Brassica oleracea A0A0D3DSM2 – Pyr_redox_2 domain-containing protein

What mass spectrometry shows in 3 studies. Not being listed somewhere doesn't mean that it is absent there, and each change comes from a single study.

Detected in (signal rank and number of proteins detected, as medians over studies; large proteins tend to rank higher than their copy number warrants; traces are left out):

- fermented cabbage (microbial community with Brassica oleracea); rank 85 of 1000 (1 study)
- leaf; rank 250 of 5200 (1 study)

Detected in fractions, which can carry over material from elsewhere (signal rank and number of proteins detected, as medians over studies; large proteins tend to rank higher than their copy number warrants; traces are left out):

- apoplast, extracellular vesicles; rank 73 of 890 (1 study)